== Mouse colon in DSS-induced colitis compared with healthy colon ==

Colitis resembling ulcerative colitis was induced in mice with dextran sulfate sodium (DSS). DSS is a sulfated polysaccharide given in drinking water that damages the colonic epithelium and breaches the mucus barrier. Whole colon tissue from these mice was compared with colon from healthy controls using label-free proteomics. The study also tested evodiamine, an alkaloid reported to act through NF-κB signalling, as a treatment.

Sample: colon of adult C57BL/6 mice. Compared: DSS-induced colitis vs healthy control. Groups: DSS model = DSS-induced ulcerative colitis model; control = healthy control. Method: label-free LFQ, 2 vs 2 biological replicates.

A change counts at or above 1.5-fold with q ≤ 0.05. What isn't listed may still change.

Of 1969 proteins tested, 91 were higher and 65 lower in “DSS model” than in “control”.

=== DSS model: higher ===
Fabp5 (Fatty acid-binding protein 5): 3.5×, 2/2 agree, q=0.003; Dmbt1 (Scavenger receptor cysteine-rich domain-containing protein DMBT1): 3.1×, 2/2 agree, q=0.005; 1810065E05Rik (UPAR/Ly6 domain-containing protein): 3×, 2/2 agree, q=0.02; Psap (Prosaposin): 2.7×, 2/2 agree, q=0.008; Npl (N-acetylneuraminate lyase): 2.6×, 2/2 agree, q=0.004; Igtp (Immunity-related GTPase family M protein 3): 2.5×, 2/2 agree, q=0.004; C3 (Complement C3): 2.5×, 2/2 agree, q=0.008; Fgg (Fibrinogen gamma chain): 2.5×, 2/2 agree, q=0.02; Gfap (Glial fibrillary acidic protein): 2.5×, 2/2 agree, q=0.003; Mt1 (Metallothionein): 2.4×, 2/2 agree, q=0.005; Apoa1 (Apolipoprotein A-I): 2.4×, 2/2 agree, q=0.008; Fgb (Fibrinogen beta chain): 2.4×, 2/2 agree, q=0.02; Ctsb (Cathepsin B): 2.3×, 2/2 agree, q=0.006; Fga (Fibrinogen alpha chain): 2.3×, 2/2 agree, q=0.03; Cfh (Complement factor H): 2.3×, 2/2 agree, q=0.005; Irgm2 (Immunity-related GTPase family M protein 2): 2.3×, 2/2 agree, q=0.05; Apoe (Apolipoprotein E): 2.2×, 2/2 agree, q=0.004; Cald1 (Caldesmon 1): 2.2×, 2/2 agree, q=0.002; Grn (Granulins): 2.2×, 2/2 agree, q=0.03; Mgat4c (Alpha-1,3-mannosyl-glycoprotein 4-beta-N-acetylglucosaminyltransferase C): 2.2×, 2/2 agree, q=0.01; Ifitm3/Ifitm2 (Interferon-induced transmembrane protein 3): 2.2×, 2/2 agree, q=0.009; Scarb2 (Lysosome membrane protein 2): 2.2×, 2/2 agree, q=0.004; Ckm (Creatine kinase M-type): 2.1×, 2/2 agree, q=0.009; Apoh (Beta-2-glycoprotein 1): 2.1×, 2/2 agree, q=0.01.
Gda (Guanine deaminase): 2.1×, 2/2 agree, q=0.009; Bag2 (BAG family molecular chaperone regulator 2): 2.1×, 2/2 agree, q=0.009; Cnn2 (Calponin-2): 2.1×, 2/2 agree, q=0.02; Igfbp7 (Insulin-like growth factor-binding protein 7): 2×, 2/2 agree, q=0.01; Cygb (Cytoglobin): 2×, 2/2 agree, q=0.005; Lamp2 (Lysosome-associated membrane glycoprotein 2): 2×, 2/2 agree, q=0.02; Itgb2 (Integrin beta-2): 2×, 2/2 agree, q=0.008; Cyp2c55 (Cytochrome P450 2C55): 2×, 2/2 agree, q=0.01; Hpx (Hemopexin): 2×, 2/2 agree, q=0.02; Ighg2b (Immunoglobulin heavy constant gamma 2B): 1.9×, 2/2 agree, q=0.02; Hspb6 (Heat shock protein beta-6): 1.9×, 2/2 agree, q=0.01; Ca1 (Carbonic anhydrase 1): 1.9×, 2/2 agree, q=0.03; Uap1l1 (UDP-N-acetylhexosamine pyrophosphorylase-like protein 1): 1.9×, 2/2 agree, q=0.009; Plg (Plasminogen): 1.9×, 2/2 agree, q=0.009; Cyp2c65 (unspecific monooxygenase): 1.8×, 2/2 agree, q=0.02; Stat1 (Signal transducer and activator of transcription 1): 1.8×, 2/2 agree, q=0.005; Col18a1 (Collagen alpha-1(XVIII) chain): 1.8×, 2/2 agree, q=0.01; Ahsg (Alpha-2-HS-glycoprotein): 1.8×, 2/2 agree, q=0.01; Ces1f (Carboxylesterase 1F): 1.8×, 2/2 agree, q=0.03; Capg (Macrophage-capping protein): 1.8×, 2/2 agree, q=0.008; Gbp2 (Guanylate-binding protein 2): 1.8×, 2/2 agree, q=0.02; Zyx (Zyxin): 1.8×, 2/2 agree, q=0.008; Ifi211/Ifi205a (Interferon-activable protein 211): 1.7×, 2/2 agree, q=0.01; Msrb3 (Methionine-R-sulfoxide reductase B3, mitochondrial): 1.7×, 2/2 agree, q=0.03.
Ctsz (Cathepsin Z): 1.7×, 2/2 agree, q=0.01; Ctsd (Cathepsin D): 1.7×, 2/2 agree, q=0.01; Hspb1 (Heat shock protein beta-1): 1.7×, 2/2 agree, q=0.006; Capns1 (Calpain small subunit 1): 1.7×, 2/2 agree, q=0.03; Tpm1 (Tropomyosin alpha-1 chain): 1.7×, 2/2 agree, q=0.009; Tnc (Tenascin): 1.7×, 2/2 agree, q=0.007; Fam3b (Protein FAM3B): 1.7×, 2/2 agree, q=0.02; Lrpap1 (Alpha-2-macroglobulin receptor-associated protein): 1.7×, 2/2 agree, q=0.02; Plin4 (Perilipin-4): 1.7×, 2/2 agree, q=0.02; Cryab (Alpha-crystallin B chain): 1.7×, 2/2 agree, q=0.03; Serpinh1 (Serpin H1): 1.7×, 2/2 agree, q=0.03; Kng1 (Kininogen-1): 1.6×, 2/2 agree, q=0.03; Cfb (Complement factor B): 1.6×, 2/2 agree, q=0.03; Flot2 (Flotillin-2): 1.6×, 2/2 agree, q=0.03; Ptgs1 (Prostaglandin G/H synthase 1): 1.6×, 2/2 agree, q=0.02; Ifi47 (Interferon gamma inducible protein 47): 1.6×, 2/2 agree, q=0.02; Fabp4 (Fatty acid-binding protein, adipocyte): 1.6×, 2/2 agree, q=0.04; Fbln1 (Fibulin-1): 1.6×, 2/2 agree, q=0.02; Akap12 (A-kinase anchor protein 12): 1.6×, 2/2 agree, q=0.03; Akr1b8 (Aldose reductase-related protein 2): 1.6×, 2/2 agree, q=0.02; Colgalt1 (Procollagen galactosyltransferase 1): 1.6×, 2/2 agree, q=0.05; Slmap (Sarcolemmal membrane-associated protein): 1.6×, 2/2 agree, q=0.01; Tap2 (Antigen peptide transporter 2): 1.6×, 2/2 agree, q=0.04; Dpysl3 (Dihydropyrimidinase-related protein 3): 1.6×, 2/2 agree, q=0.01.
Svil (Supervillin): 1.6×, 2/2 agree, q=0.02; Marcks (Myristoylated alanine-rich C-kinase substrate): 1.6×, 2/2 agree, q=0.02; Des (Desmin): 1.5×, 2/2 agree, q=0.006; Ahnak2: 1.5×, 2/2 agree, q=0.04; Pcsk1n (ProSAAS): 1.5×, 2/2 agree, q=0.04; Rcn2 (Reticulocalbin-2): 1.5×, 2/2 agree, q=0.04; Isoc1 (Isochorismatase domain-containing protein 1): 1.5×, 2/2 agree, q=0.03; Pdlim3 (PDZ and LIM domain protein 3): 1.5×, 2/2 agree, q=0.008; Ckb (Creatine kinase B-type): 1.5×, 2/2 agree, q=0.01; Dpep1 (Dipeptidase 1): 1.5×, 2/2 agree, q=0.03; Septin9 (Septin-9): 1.5×, 2/2 agree, q=0.04; Pdlim4 (PDZ and LIM domain protein 4): 1.5×, 2/2 agree, q=0.03; Abcd3 (ATP-binding cassette sub-family D member 3): 1.5×, 2/2 agree, q=0.04; Lmod1 (Leiomodin-1): 1.5×, 2/2 agree, q=0.02; Thy1 (Thy-1 membrane glycoprotein): 1.5×, 2/2 agree, q=0.03; Acox1 (Peroxisomal acyl-coenzyme A oxidase 1): 1.5×, 2/2 agree, q=0.04; Ppp1r12b (Protein phosphatase 1 regulatory subunit 12B): 1.5×, 2/2 agree, q=0.03; Sorbs2 (Sorbin and SH3 domain-containing protein 2): 1.5×, 2/2 agree, q=0.03; H2-Aa (H-2 class II histocompatibility antigen, A-U alpha chain): 1.5×, 2/2 agree, q=0.03.

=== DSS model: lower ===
Mptx1 (Pentraxin family member): 30×, 2/2 agree, q=1e-05; Pla2g4c (Cytosolic phospholipase A2 gamma): 6.6×, 2/2 agree, q=0.003; B3gnt7 (UDP-GlcNAc:betaGal beta-1,3-N-acetylglucosaminyltransferase 7): 5.7×, 2/2 agree, q=0.002; Sval1 (Prolactin-induced protein): 4×, 2/2 agree, q=0.005; Insl5 (Insulin-like peptide INSL5): 3.7×, 2/2 agree, q=0.005; Acsm3 (Acyl-coenzyme A synthetase ACSM3, mitochondrial): 3.7×, 2/2 agree, q=0.0008; Adh1 (Alcohol dehydrogenase 1): 2.8×, 2/2 agree, q=0.003; Ang4 (Angiogenin-4): 2.6×, 2/2 agree, q=0.0008; Clca1 (Calcium-activated chloride channel regulator 1): 2.5×, 2/2 agree, q=0.0009; Fau (Ubiquitin-like FUBI-ribosomal protein eS30 fusion protein): 2.5×, 2/2 agree, q=0.009; LOC207685 (Ig lambda-1 chain C region): 2.5×, 2/2 agree, q=0.02; Fcgbp (Mucin-2): 2.4×, 2/2 agree, q=0.0008; St3gal6 (Type 2 lactosamine alpha-2,3-sialyltransferase): 2.4×, 2/2 agree, q=0.009; Spink1 (Serine protease inhibitor Kazal-type 1): 2.3×, 2/2 agree, q=0.02; Scin (Scinderin): 2.2×, 2/2 agree, q=0.005; Ppp1r1b (Protein phosphatase 1 regulatory subunit 1B): 2.2×, 2/2 agree, q=0.005; Ckmt1 (Creatine kinase U-type, mitochondrial): 2.1×, 2/2 agree, q=0.003; St3gal4 (CMP-N-acetylneuraminate-beta-galactosamide-alpha-2,3-sialyltransferase 4): 2×, 2/2 agree, q=0.008; Slc44a1 (Choline transporter-like protein 1): 2×, 2/2 agree, q=0.01; Aldh1l1 (Cytosolic 10-formyltetrahydrofolate dehydrogenase): 2×, 2/2 agree, q=0.009; Pc (Pyruvate carboxylase, mitochondrial): 2×, 2/2 agree, q=0.01; Mecr (Enoyl-[acyl-carrier-protein] reductase, mitochondrial): 1.9×, 2/2 agree, q=0.009; Klk1 (Kallikrein-1): 1.9×, 2/2 agree, q=0.009; Fbn1 (Fibrillin-1): 1.9×, 2/2 agree, q=0.007; Slc12a2 (Solute carrier family 12 member 2): 1.9×, 2/2 agree, q=0.008; H2aj/H2ac20/Hist2h2aa1 (Histone H2A.J): 1.8×, 2/2 agree, q=0.03; Col6a2 (Collagen alpha-2(VI) chain): 1.8×, 2/2 agree, q=0.004; Parp1 (Poly [ADP-ribose] polymerase 1): 1.7×, 2/2 agree, q=0.01; Abat (4-aminobutyrate aminotransferase, mitochondrial): 1.7×, 2/2 agree, q=0.009.
Col6a1 (Collagen alpha-1(VI) chain): 1.7×, 2/2 agree, q=0.003; Hexb (Beta-hexosaminidase subunit beta): 1.7×, 2/2 agree, q=0.03; Shmt1 (Serine hydroxymethyltransferase, cytosolic): 1.7×, 2/2 agree, q=0.01; Rps15a (Small ribosomal subunit protein uS8): 1.7×, 2/2 agree, q=0.03; Fam3d (Protein FAM3D): 1.7×, 2/2 agree, q=0.009; Sult1a1 (Sulfotransferase 1A1): 1.7×, 2/2 agree, q=0.02; Mcm3 (DNA replication licensing factor MCM3): 1.7×, 2/2 agree, q=0.03; Gpx2 (Glutathione peroxidase 2): 1.7×, 2/2 agree, q=0.009; Hnrnpab (Heterogeneous nuclear ribonucleoprotein A/B): 1.7×, 2/2 agree, q=0.008; Hbb-bs (Beta-globin): 1.7×, 2/2 agree, q=0.02; Ca2 (Carbonic anhydrase 2): 1.6×, 2/2 agree, q=0.009; Akr1c14 (3-alpha-hydroxysteroid dehydrogenase type 1): 1.6×, 2/2 agree, q=0.02; Psmb5 (Proteasome subunit beta type-5): 1.6×, 2/2 agree, q=0.03; Rcc2 (Protein RCC2): 1.6×, 2/2 agree, q=0.01; Selenbp1/Selenbp2 (Methanethiol oxidase): 1.6×, 2/2 agree, q=0.009; Rab3d (Ras-related protein Rab-3D): 1.6×, 2/2 agree, q=0.02; Maoa (Amine oxidase [flavin-containing] A): 1.6×, 2/2 agree, q=0.007; Hba (Hemoglobin subunit alpha): 1.6×, 2/2 agree, q=0.008; Stmn1 (Stathmin): 1.6×, 2/2 agree, q=0.03; Chdh (Choline dehydrogenase, mitochondrial): 1.6×, 2/2 agree, q=0.02; Jchain (Immunoglobulin J chain): 1.6×, 2/2 agree, q=0.02; Gstm3 (Glutathione S-transferase Mu 3): 1.6×, 2/2 agree, q=0.03; Cdhr2 (Cadherin-related family member 2): 1.5×, 2/2 agree, q=0.03; Col4a2 (Collagen alpha-2(IV) chain): 1.5×, 2/2 agree, q=0.02; Rpl21 (Large ribosomal subunit protein eL21): 1.5×, 2/2 agree, q=0.01; Rpl22l1 (Ribosomal protein eL22-like 1): 1.5×, 2/2 agree, q=0.04; Rab25 (Ras-related protein Rab-25): 1.5×, 2/2 agree, q=0.04; Acly (ATP-citrate synthase): 1.5×, 2/2 agree, q=0.02; Atp1b1 (Sodium/potassium-transporting ATPase subunit beta-1): 1.5×, 2/2 agree, q=0.007.
Ifit1bl1 (Interferon induced protein with tetratricpeptide repeats 1B like 1): 1.5×, 2/2 agree, q=0.03; Aspn (Asporin): 1.5×, 2/2 agree, q=0.01; Cad (Multifunctional protein CAD): 1.5×, 2/2 agree, q=0.04; Aldh2 (Aldehyde dehydrogenase, mitochondrial): 1.5×, 2/2 agree, q=0.02; Tomm40 (Mitochondrial import receptor subunit TOM40 homolog): 1.5×, 2/2 agree, q=0.04; Gsdmc2/Gsdmc3 (Gasdermin-C2): 1.5×, 2/2 agree, q=0.03; Rps6ka1 (Ribosomal protein S6 kinase alpha-1): 1.5×, 2/2 agree, q=0.03.

Proteins that rise in colitis include complement C3 and factor H, fibrinogen chains, interferon-inducible GTPases (Igtp, Irgm2) and Ifitm3, and lysosomal proteins such as cathepsins B and Z, prosaposin and granulins, all consistent with immune infiltration. Products of secretory epithelial cells fall: Mptx1 drops most sharply, along with Clca1, IgGFc-binding protein (Fcgbp), Ang4 and the enteroendocrine hormone Insl5, which fits loss of goblet and other specialised epithelial cells. Part of the rise in fibrinogen and apolipoproteins may come from plasma leaking into inflamed tissue, and much of the list reflects changes in cell composition rather than regulation within cells.